Title: APN1 Apurinic-apyrimidinic endonuclease 1 in Plasmodium falciparum [Q8IE02]

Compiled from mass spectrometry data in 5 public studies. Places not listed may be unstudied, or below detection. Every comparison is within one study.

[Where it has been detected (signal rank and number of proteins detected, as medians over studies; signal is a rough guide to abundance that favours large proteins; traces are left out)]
• cultured cells | no. 1100 of 3800 (2 studies, 940 to 1300)
• ookinetes | no. 700 of 1400 (1 study)
• asexual blood stage (Plasmodium falciparum with Homo sapiens) | no. 1600 of 5900 (1 study)
• gametocytes | no. 1400 of 3300 (2 studies, 1200 to 1500)